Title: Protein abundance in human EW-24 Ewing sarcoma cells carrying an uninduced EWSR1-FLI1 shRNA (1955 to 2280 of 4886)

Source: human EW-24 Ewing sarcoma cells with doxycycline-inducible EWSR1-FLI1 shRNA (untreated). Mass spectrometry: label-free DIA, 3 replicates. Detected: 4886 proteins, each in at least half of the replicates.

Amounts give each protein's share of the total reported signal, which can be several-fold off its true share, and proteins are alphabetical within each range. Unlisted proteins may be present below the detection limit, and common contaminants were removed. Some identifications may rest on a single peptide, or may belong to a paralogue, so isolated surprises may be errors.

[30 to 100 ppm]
- AACS, Acetoacetyl-CoA synthetase [Q86V21]
- AASDHPPT, L-aminoadipate-semialdehyde dehydrogenase-phosphopantetheinyl transferase [Q9NRN7]
- ABCB11, Bile salt export pump [O95342]
- ABCF3, ATP-binding cassette sub-family F member 3 [Q9NUQ8]
- ACAA1, 3-ketoacyl-CoA thiolase, peroxisomal [P09110]
- ADCK2, Uncharacterized aarF domain-containing protein kinase 2 [Q7Z695]
- AIDA, Axin interactor, dorsalization-associated protein [Q96BJ3]
- AK4, Adenylate kinase 4, mitochondrial [P27144]
- AKAP8L, A-kinase anchor protein 8-like [Q9ULX6]
- ALDH1L1, Cytosolic 10-formyltetrahydrofolate dehydrogenase [O75891]
- ANXA4, Annexin A4 [P09525]
- ARF6, ADP-ribosylation factor 6 [P62330]
- ARG1, Arginase-1 [P05089]
- ARIH2, E3 ubiquitin-protein ligase ARIH2 [O95376]
- ARL2, ADP-ribosylation factor-like protein 2 [P36404]
- ARMC10, Armadillo repeat-containing protein 10 [Q8N2F6]
- ASMTL, Probable bifunctional dTTP/UTP pyrophosphatase/methyltransferase protein [O95671]
- ATAD1, Outer mitochondrial transmembrane helix translocase [Q8NBU5]
- ATG9A, Autophagy-related protein 9A [Q7Z3C6]
- ATP6V0A2, V-type proton ATPase 116 kDa subunit a 2 [Q9Y487]
- ATP6V0D1, V-type proton ATPase subunit d 1 [P61421]
- ATP6V1G1, V-type proton ATPase subunit G 1 [O75348]
- BAZ1A, Bromodomain adjacent to zinc finger domain protein 1A [Q9NRL2]
- BCL11B, B-cell lymphoma/leukemia 11B [Q9C0K0]
- BRI3BP, BRI3-binding protein [Q8WY22]
- BROX, BRO1 domain-containing protein BROX [Q5VW32]
- BTAF1, TATA-binding protein-associated factor 172 [O14981]
- BYSL, Bystin [Q13895]
- CAB39, Calcium-binding protein 39 [Q9Y376]
- CADM1, Cell adhesion molecule 1 [Q9BY67]
- CASP8, Caspase-8 [Q14790]
- CBR4, 3-oxoacyl-[acyl-carrier-protein] reductase [Q8N4T8]
- CCDC88A, Girdin [Q3V6T2]
- CD81, CD81 antigen [P60033]
- CDK16, Cyclin-dependent kinase 16 [Q00536]
- CDK5, Cyclin-dependent kinase 5 [Q00535]
- CDK9, Cyclin-dependent kinase 9 [P50750]
- CDS2, Phosphatidate cytidylyltransferase 2 [O95674]
- CEBPZ, CCAAT/enhancer-binding protein zeta [Q03701]
- CEP192, Centrosomal protein of 192 kDa [Q8TEP8]
- CFLAR, CASP8 and FADD-like apoptosis regulator [O15519]
- CHAMP1, Chromosome alignment-maintaining phosphoprotein 1 [Q96JM3]
- CHCHD3, MICOS complex subunit MIC19 [Q9NX63]
- CHMP4A, Charged multivesicular body protein 4a [Q9BY43]
- CHTOP, Chromatin target of PRMT1 protein [Q9Y3Y2]
- CLCC1, Chloride channel CLIC-like protein 1 [Q96S66]
- CLINT1, Clathrin interactor 1 [Q14677]
- CLTA, Clathrin light chain A [P09496]
- CNOT3, CCR4-NOT transcription complex subunit 3 [O75175]
- COL3A1, Collagen alpha-1(III) chain [P02461]
- COL6A1, Collagen alpha-1(VI) chain [P12109]
- CPT1A, Carnitine O-palmitoyltransferase 1, liver isoform [P50416]
- CPT2, Carnitine O-palmitoyltransferase 2, mitochondrial [P23786]
- CSNK2A1, Casein kinase II subunit alpha [P68400]
- CTBP2, C-terminal-binding protein 2 [P56545]
- CTPS2, CTP synthase 2 [Q9NRF8]
- CUL4A, Cullin-4A [Q13619]
- CUL4B, Cullin-4B [Q13620]
- CWF19L1, CWF19-like protein 1 [Q69YN2]
- DCTN4, Dynactin subunit 4 [Q9UJW0]
- DCTPP1, dCTP pyrophosphatase 1 [Q9H773]
- DCXR, L-xylulose reductase [Q7Z4W1]
- DDI2, Protein DDI1 homolog 2 [Q5TDH0]
- DERA, Deoxyribose-phosphate aldolase [Q9Y315]
- DERPC, Decreased expression in renal and prostate cancer protein [P0CG12]
- DHCR7, 7-dehydrocholesterol reductase [Q9UBM7]
- DHX29, ATP-dependent RNA helicase DHX29 [Q7Z478]
- DHX36, ATP-dependent DNA/RNA helicase DHX36 [Q9H2U1]
- DHX38, Pre-mRNA-splicing factor ATP-dependent RNA helicase PRP16 [Q92620]
- DIDO1, Death-inducer obliterator 1 [Q9BTC0]
- DNPEP, Aspartyl aminopeptidase [Q9ULA0]
- DOCK7, Dedicator of cytokinesis protein 7 [Q96N67]
- DPM1, Dolichol-phosphate mannosyltransferase subunit 1 [O60762]
- DPP9, Dipeptidyl peptidase 9 [Q86TI2]
- DSG2, Desmoglein-2 [Q14126]
- DUS3L, tRNA-dihydrouridine(47) synthase [NAD(P)(+)]-like [Q96G46]
- EARS2, Nondiscriminating glutamyl-tRNA synthetase EARS2, mitochondrial [Q5JPH6]
- EEF1E1, Eukaryotic translation elongation factor 1 epsilon-1 [O43324]
- EFHD1, EF-hand domain-containing protein D1 [Q9BUP0]
- EMG1, Ribosomal RNA small subunit methyltransferase NEP1 [Q92979]
- EP400, E1A-binding protein p400 [Q96L91]
- EPS15L1, Epidermal growth factor receptor substrate 15-like 1 [Q9UBC2]
- ESF1, ESF1 homolog [Q9H501]
- EXOC7, Exocyst complex component 7 [Q9UPT5]
- EXOSC2, Exosome complex component RRP4 [Q13868]
- FAM120A, Constitutive coactivator of PPAR-gamma-like protein 1 [Q9NZB2]
- FAM3C, Protein FAM3C [Q92520]
- FKBP15, FK506-binding protein 15 [Q5T1M5]
- FLOT1, Flotillin-1 [O75955]
- FNBP1L, Formin-binding protein 1-like [Q5T0N5]
- FNTA, Protein farnesyltransferase/geranylgeranyltransferase type-1 subunit alpha [P49354]
- GALNT7, N-acetylgalactosaminyltransferase 7 [Q86SF2]
- GATD3, Glutamine amidotransferase-like class 1 domain-containing protein 3, mitochondrial [P0DPI2]
- GCLM, Glutamate--cysteine ligase regulatory subunit [P48507]
- GEMIN4, Gem-associated protein 4 [P57678]
- GIPC1, PDZ domain-containing protein GIPC1 [O14908]
- GLB1, Beta-galactosidase [P16278]
- GLUD1, Glutamate dehydrogenase 1, mitochondrial [P00367]
- GLUL, Glutamine synthetase [P15104]
- GNPNAT1, Glucosamine 6-phosphate N-acetyltransferase [Q96EK6]
- GOLGB1, Golgin subfamily B member 1 [Q14789]
- GOLPH3, Golgi phosphoprotein 3 [Q9H4A6]
- GPHN, Gephyrin [Q9NQX3]
- H1-10, Histone H1.10 [Q92522]
- H1-4, Histone H1.4 [P10412]
- HCCS, Holocytochrome c-type synthase [P53701]
- HDHD2, Haloacid dehalogenase-like hydrolase domain-containing protein 2 [Q9H0R4]
- HDHD5, Haloacid dehalogenase-like hydrolase domain-containing 5 [Q9BXW7]
- HEATR5B, HEAT repeat-containing protein 5B [Q9P2D3]
- HECTD1, E3 ubiquitin-protein ligase HECTD1 [Q9ULT8]
- HECTD3, E3 ubiquitin-protein ligase HECTD3 [Q5T447]
- HERC4, Probable E3 ubiquitin-protein ligase HERC4 [Q5GLZ8]
- HOOK3, Protein Hook homolog 3 [Q86VS8]
- HSPA14, Heat shock 70 kDa protein 14 [Q0VDF9]
- HSPE1, 10 kDa heat shock protein, mitochondrial [P61604]
- HTATSF1, 17S U2 SnRNP complex component HTATSF1 [O43719]
- IDH3A, Isocitrate dehydrogenase [NAD] subunit alpha, mitochondrial [P50213]
- INPP5D, Phosphatidylinositol 3,4,5-trisphosphate 5-phosphatase 1 [Q92835]
- INTS1, Integrator complex subunit 1 [Q8N201]
- INTS2, Integrator complex subunit 2 [Q9H0H0]
- INTS9, Integrator complex subunit 9 [Q9NV88]
- IST1, IST1 homolog [P53990]
- KAT7, Histone acetyltransferase KAT7 [O95251]
- KRR1, KRR1 small subunit processome component homolog [Q13601]
- L1RE1, LINE-1 retrotransposable element ORF1 protein [Q9UN81]
- LAMC1, Laminin subunit gamma-1 [P11047]
- LEMD3, Inner nuclear membrane protein Man1 [Q9Y2U8]
- LRPAP1, Alpha-2-macroglobulin receptor-associated protein [P30533]
- LRRFIP1, Leucine-rich repeat flightless-interacting protein 1 [Q32MZ4]
- LSM4, U6 snRNA-associated Sm-like protein LSm4 [Q9Y4Z0]
- MAK16, Protein MAK16 homolog [Q9BXY0]
- MAN2A1, Alpha-mannosidase 2 [Q16706]
- MANF, Mesencephalic astrocyte-derived neurotrophic factor [P55145]
- MAP1S, Microtubule-associated protein 1S [Q66K74]
- MAP2K1, Dual specificity mitogen-activated protein kinase kinase 1 [Q02750]
- MAP4K4, Mitogen-activated protein kinase kinase kinase kinase 4 [O95819]
- MAP7D1, MAP7 domain-containing protein 1 [Q3KQU3]
- MAST4, Microtubule-associated serine/threonine-protein kinase 4 [O15021]
- MBD3, Methyl-CpG-binding domain protein 3 [O95983]
- MBOAT7, Membrane-bound acylglycerophosphatidylinositol O-acyltransferase MBOAT7 [Q96N66]
- MCAM, Cell surface glycoprotein MUC18 [P43121]
- MCCC1, Methylcrotonoyl-CoA carboxylase subunit alpha, mitochondrial [Q96RQ3]
- MDK, Midkine [P21741]
- MED4, Mediator of RNA polymerase II transcription subunit 4 [Q9NPJ6]
- METAP1, Methionine aminopeptidase 1 [P53582]
- MIA3, Transport and Golgi organization protein 1 homolog [Q5JRA6]
- MIF4GD, MIF4G domain-containing protein [A9UHW6]
- MMAB, Corrinoid adenosyltransferase MMAB [Q96EY8]
- MPDU1, Mannose-P-dolichol utilization defect 1 protein [O75352]
- MRPL10, Large ribosomal subunit protein uL10m [Q7Z7H8]
- MRPL13, Large ribosomal subunit protein uL13m [Q9BYD1]
- MRPL15, Large ribosomal subunit protein uL15m [Q9P015]
- MRPL23, Large ribosomal subunit protein uL23m [Q16540]
- MRPL24, Large ribosomal subunit protein uL24m [Q96A35]
- MRPL44, Large ribosomal subunit protein mL44 [Q9H9J2]
- MRPS18A, Large ribosomal subunit protein mL66 [Q9NVS2]
- MRPS22, Small ribosomal subunit protein mS22 [P82650]
- MRPS27, Small ribosomal subunit protein mS27 [Q92552]
- MRPS9, Small ribosomal subunit protein uS9m [P82933]
- MTHFSD, Methenyltetrahydrofolate synthase domain-containing protein [Q2M296]
- MTX2, Metaxin-2 [O75431]
- MYH11, Myosin-11 [P35749]
- NAPG, Gamma-soluble NSF attachment protein [Q99747]
- NCAM2, Neural cell adhesion molecule 2 [O15394]
- NCAPH, Condensin complex subunit 2 [Q15003]
- NCSTN, Nicastrin [Q92542]
- NDUFB10, NADH dehydrogenase [ubiquinone] 1 beta subcomplex subunit 10 [O96000]
- NDUFB5, NADH dehydrogenase [ubiquinone] 1 beta subcomplex subunit 5, mitochondrial [O43674]
- NDUFV2, NADH dehydrogenase [ubiquinone] flavoprotein 2, mitochondrial [P19404]
- NELFB, Negative elongation factor B [Q8WX92]
- NELFE, Negative elongation factor E [P18615]
- NEMF, Ribosome quality control complex subunit NEMF [O60524]
- NF1, Neurofibromin [P21359]
- NIP7, 60S ribosome subunit biogenesis protein NIP7 homolog [Q9Y221]
- NIPBL, Nipped-B-like protein [Q6KC79]
- NIT1, Deaminated glutathione amidase [Q86X76]
- NOB1, RNA-binding protein NOB1 [Q9ULX3]
- NOC4L, Nucleolar complex protein 4 homolog [Q9BVI4]
- NT5C2, Cytosolic purine 5'-nucleotidase [P49902]
- NUF2, Kinetochore protein Nuf2 [Q9BZD4]
- NUFIP2, FMR1-interacting protein NUFIP2 [Q7Z417]
- NUP153, Nuclear pore complex protein Nup153 [P49790]
- NUP54, Nucleoporin p54 [Q7Z3B4]
- NUP58, Nucleoporin p58/p45 [Q9BVL2]
- NUP88, Nuclear pore complex protein Nup88 [Q99567]
- OCIAD1, OCIA domain-containing protein 1 [Q9NX40]
- OSBPL9, Oxysterol-binding protein-related protein 9 [Q96SU4]
- OSGEP, tRNA N6-adenosine threonylcarbamoyltransferase [Q9NPF4]
- P3H1, Prolyl 3-hydroxylase 1 [Q32P28]
- PAK1, Serine/threonine-protein kinase PAK 1 [Q13153]
- PANK4, 4'-phosphopantetheine phosphatase [Q9NVE7]
- PBXIP1, Pre-B-cell leukemia transcription factor-interacting protein 1 [Q96AQ6]
- PCMT1, Protein-L-isoaspartate(D-aspartate) O-methyltransferase [P22061]
- PCNT, Pericentrin [O95613]
- PDCD10, Programmed cell death protein 10 [Q9BUL8]
- PDCL3, Phosducin-like protein 3 [Q9H2J4]
- PDIA5, Protein disulfide-isomerase A5 [Q14554]
- PEG10, Retrotransposon-derived protein PEG10 [Q86TG7]
- PGRMC2, Membrane-associated progesterone receptor component 2 [O15173]
- PHF6, PHD finger protein 6 [Q8IWS0]
- PHIP, PH-interacting protein [Q8WWQ0]
- PHKA2, Phosphorylase b kinase regulatory subunit alpha, liver isoform [P46019]
- PI4KA, Phosphatidylinositol 4-kinase alpha [P42356]
- PIGT, GPI-anchor transamidase component PIGT [Q969N2]
- PIWIL1, Piwi-like protein 1 [Q96J94]
- PLPBP, Pyridoxal phosphate homeostasis protein [O94903]
- POLD2, DNA polymerase delta subunit 2 [P49005]
- POLR1C, DNA-directed RNA polymerases I and III subunit RPAC1 [O15160]
- POLR2C, DNA-directed RNA polymerase II subunit RPB3 [P19387]
- PPFIA1, Liprin-alpha-1 [Q13136]
- PPFIBP1, Liprin-beta-1 [Q86W92]
- PPIG, Peptidyl-prolyl cis-trans isomerase G [Q13427]
- PPIL4, Peptidyl-prolyl cis-trans isomerase-like 4 [Q8WUA2]
- PPP2R5D, Serine/threonine-protein phosphatase 2A 56 kDa regulatory subunit delta isoform [Q14738]
- PPP4R3A, Serine/threonine-protein phosphatase 4 regulatory subunit 3A [Q6IN85]
- PRCP, Lysosomal Pro-X carboxypeptidase [P42785]
- PRPS2, Ribose-phosphate pyrophosphokinase 2 [P11908]
- PRPSAP2, Phosphoribosyl pyrophosphate synthase-associated protein 2 [O60256]
- PSMD10, 26S proteasome non-ATPase regulatory subunit 10 [O75832]
- PSMF1, Proteasome inhibitor PI31 subunit [Q92530]
- PUM1, Pumilio homolog 1 [Q14671]
- PWP2, Periodic tryptophan protein 2 homolog [Q15269]
- QKI, KH domain-containing RNA-binding protein QKI [Q96PU8]
- QTRT2, Queuine tRNA-ribosyltransferase accessory subunit 2 [Q9H974]
- RAB13, Ras-related protein Rab-13 [P51153]
- RAB1B, Ras-related protein Rab-1B [Q9H0U4]
- RAB5A, Ras-related protein Rab-5A [P20339]
- RAB5B, Ras-related protein Rab-5B [P61020]
- RABGGTB, Geranylgeranyl transferase type-2 subunit beta [P53611]
- RACGAP1, Rac GTPase-activating protein 1 [Q9H0H5]
- RAD23A, UV excision repair protein RAD23 homolog A [P54725]
- RAD23B, UV excision repair protein RAD23 homolog B [P54727]
- RAP1A, Ras-related protein Rap-1A [P62834]
- RAPH1, Ras-associated and pleckstrin homology domains-containing protein 1 [Q70E73]
- RBM15, RNA-binding protein 15 [Q96T37]
- RBM17, Splicing factor 45 [Q96I25]
- RBM27, RNA-binding protein 27 [Q9P2N5]
- RBM4, RNA-binding protein 4 [Q9BWF3]
- RBMX, RNA-binding motif protein, X chromosome [P38159]
- RELCH, RAB11-binding protein RELCH [Q9P260]
- RHEB, GTP-binding protein Rheb [Q15382]
- RMDN3, Regulator of microtubule dynamics protein 3 [Q96TC7]
- RPL7L1, Ribosomal protein uL30-like [Q6DKI1]
- RPS26, Small ribosomal subunit protein eS26 [P62854]
- RTCA, RNA 3'-terminal phosphate cyclase [O00442]
- RTN3, Reticulon-3 [O95197]
- SAFB2, Scaffold attachment factor B2 [Q14151]
- SARS2, Serine--tRNA ligase, mitochondrial [Q9NP81]
- SCAMP2, Secretory carrier-associated membrane protein 2 [O15127]
- SCD, Stearoyl-CoA desaturase [O00767]
- SCP2, Sterol carrier protein 2 [P22307]
- SEC16A, Protein transport protein Sec16A [O15027]
- SHROOM3, Protein Shroom3 [Q8TF72]
- SLC25A13, Electrogenic aspartate/glutamate antiporter SLC25A13, mitochondrial [Q9UJS0]
- SLC38A2, Sodium-coupled neutral amino acid symporter 2 [Q96QD8]
- SLFN11, Schlafen family member 11 [Q7Z7L1]
- SLFN5, Schlafen family member 5 [Q08AF3]
- SNRPB2, U2 small nuclear ribonucleoprotein B'' [P08579]
- SNTB2, Beta-2-syntrophin [Q13425]
- SNX17, Sorting nexin-17 [Q15036]
- SNX27, Sorting nexin-27 [Q96L92]
- SNX3, Sorting nexin-3 [O60493]
- SNX6, Sorting nexin-6 [Q9UNH7]
- SORBS2, Sorbin and SH3 domain-containing protein 2 [O94875]
- SPTLC1, Serine palmitoyltransferase 1 [O15269]
- SRI, Sorcin [P30626]
- SRP9, Signal recognition particle 9 kDa protein [P49458]
- SRSF10, Serine/arginine-rich splicing factor 10 [O75494]
- STAU2, Double-stranded RNA-binding protein Staufen homolog 2 [Q9NUL3]
- STK26, Serine/threonine-protein kinase 26 [Q9P289]
- STOM, Stomatin [P27105]
- STX11, Syntaxin-11 [O75558]
- STX12, Syntaxin-12 [Q86Y82]
- SUPV3L1, ATP-dependent RNA helicase SUPV3L1, mitochondrial [Q8IYB8]
- SWAP70, Switch-associated protein 70 [Q9UH65]
- TAOK1, Serine/threonine-protein kinase TAO1 [Q7L7X3]
- TBC1D9B, TBC1 domain family member 9B [Q66K14]
- TBR1, T-box brain protein 1 [Q16650]
- TBXAS1, Thromboxane-A synthase [P24557]
- TCAF1, TRPM8 channel-associated factor 1 [Q9Y4C2]
- THOC6, THO complex subunit 6 [Q86W42]
- THY1, Thy-1 membrane glycoprotein [P04216]
- TIAL1, Nucleolysin TIAR [Q01085]
- TK1, Thymidine kinase, cytosolic [P04183]
- TM9SF4, Transmembrane 9 superfamily member 4 [Q92544]
- TMED9, Transmembrane emp24 domain-containing protein 9 [Q9BVK6]
- TMEM109, Voltage-gated monoatomic cation channel TMEM109 [Q9BVC6]
- TMEM33, Transmembrane protein 33 [P57088]
- TMOD3, Tropomodulin-3 [Q9NYL9]
- TNRC6B, Trinucleotide repeat-containing gene 6B protein [Q9UPQ9]
- TPM1, Tropomyosin alpha-1 chain [P09493]
- TPX2, Targeting protein for Xklp2 [Q9ULW0]
- TRIM33, E3 ubiquitin-protein ligase TRIM33 [Q9UPN9]
- TRMT1, tRNA (guanine(26)-N(2))-dimethyltransferase [Q9NXH9]
- TRMT1L, tRNA (guanine(27)-N(2))-dimethyltransferase [Q7Z2T5]
- TRMT6, tRNA (adenine(58)-N(1))-methyltransferase non-catalytic subunit TRM6 [Q9UJA5]
- TRRAP, Transformation/transcription domain-associated protein [Q9Y4A5]
- TUBB4A, Tubulin beta-4A chain [P04350]
- TXNL4A, Thioredoxin-like protein 4A [P83876]
- UACA, Uveal autoantigen with coiled-coil domains and ankyrin repeats [Q9BZF9]
- UBE2T, Ubiquitin-conjugating enzyme E2 T [Q9NPD8]
- UBE4A, Ubiquitin conjugation factor E4 A [Q14139]
- UBLCP1, Ubiquitin-like domain-containing CTD phosphatase 1 [Q8WVY7]
- UPF2, Regulator of nonsense transcripts 2 [Q9HAU5]
- USP4, Ubiquitin carboxyl-terminal hydrolase 4 [Q13107]
- USP8, Ubiquitin carboxyl-terminal hydrolase 8 [P40818]
- USP9X, Ubiquitin carboxyl-terminal hydrolase 9X [Q93008]
- UTP4, U3 small nucleolar RNA-associated protein 4 homolog [Q969X6]
- VIRMA, Protein virilizer homolog [Q69YN4]
- VPS45, Vacuolar protein sorting-associated protein 45 [Q9NRW7]
- VPS4A, Vacuolar protein sorting-associated protein 4A [Q9UN37]
- VRK2, Serine/threonine-protein kinase VRK2 [Q86Y07]
- VTA1, Vacuolar protein sorting-associated protein VTA1 homolog [Q9NP79]
- WASHC4, WASH complex subunit 4 [Q2M389]
- WDFY1, WD repeat and FYVE domain-containing protein 1 [Q8IWB7]
- WDR26, WD repeat-containing protein 26 [Q9H7D7]
- WHRN, Whirlin [Q9P202]
- WLS, Protein wntless homolog [Q5T9L3]
- XPO4, Exportin-4 [Q9C0E2]
- ZC3H14, Zinc finger CCCH domain-containing protein 14 [Q6PJT7]
- ZC3H18, Zinc finger CCCH domain-containing protein 18 [Q86VM9]
- ZC3H4, Zinc finger CCCH domain-containing protein 4 [Q9UPT8]
- ZNF428, Zinc finger protein 428 [Q96B54]
- ZNF622, Cytoplasmic 60S subunit biogenesis factor ZNF622 [Q969S3]
- ZNF766, Zinc finger protein 766 [Q5HY98]
- ZRANB2, Zinc finger Ran-binding domain-containing protein 2 [O95218]